**Bacteroides thetaiotaomicron BT_1058 – Two-component system sensor histidine kinase [Q8A8V9]**

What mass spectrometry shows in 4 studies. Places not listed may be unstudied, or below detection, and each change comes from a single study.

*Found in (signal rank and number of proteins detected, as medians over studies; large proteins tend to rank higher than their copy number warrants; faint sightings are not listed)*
- cultured cells; no. 720 of 1900 (4 studies, 630 to 910)
- cultured cells (Bacteroides thetaiotaomicron with Agathobacter rectalis); no. 1000 of 2000 (1 study)

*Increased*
- egg-white protein vs glucose as sole carbon source — Bacteroides thetaiotaomicron VPI-5482 cultures in minimal medium — 1.5× (n=3)